== Probable outer membrane protein (PA1041), Pseudomonas aeruginosa ==

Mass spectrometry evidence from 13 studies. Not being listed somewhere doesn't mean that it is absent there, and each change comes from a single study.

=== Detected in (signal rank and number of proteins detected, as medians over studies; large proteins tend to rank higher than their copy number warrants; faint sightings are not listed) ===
* cultured cells  #530 of 3100 (8 studies, middle half 120 to 590)
* cultured cells (Pseudomonas aeruginosa with Pseudomonas phage phiKZ)  #870 of 3000 (2 studies, 580 to 1200)
* intracellular in epithelial cells (Pseudomonas aeruginosa with Homo sapiens)  #1800 of 4200 (1 study)

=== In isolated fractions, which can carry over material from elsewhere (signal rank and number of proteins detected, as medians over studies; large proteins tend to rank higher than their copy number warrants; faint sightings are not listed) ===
* cultured cells, culture medium  #100 of 440 (1 study)

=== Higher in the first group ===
* hydrogen peroxide (2 h) vs untreated 2 h control, in Pseudomonas aeruginosa clinical isolate LESB58 grown in cation-adjusted Mueller-Hinton broth: 1.6x (n=4)
* carbenicillin (4 h) vs untreated 4 h control, in Pseudomonas aeruginosa clinical isolate LESB58 grown in cation-adjusted Mueller-Hinton broth: 1.8x (n=4)
* oxaborole-resistant mutant 5 vs wild type, in Pseudomonas aeruginosa cultured in LB medium to early stationary phase: 2.1x (n=4)
* oxaborole-resistant mutant 7 vs wild type, in Pseudomonas aeruginosa cultured in LB medium to early stationary phase: 2.2x (n=4)
* 10 µM D3 vs DMSO, in Pseudomonas aeruginosa PAO1 cells: 1.9x (n=4)

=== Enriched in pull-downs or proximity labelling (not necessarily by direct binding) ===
* DXPS-ABP 1 adduct pull-down vs biotin control, in pull-downs from Pseudomonas aeruginosa PAO1 lysate with immobilized DXPS-ABP 1 adducts: 2.1x (n=3, technical repeats)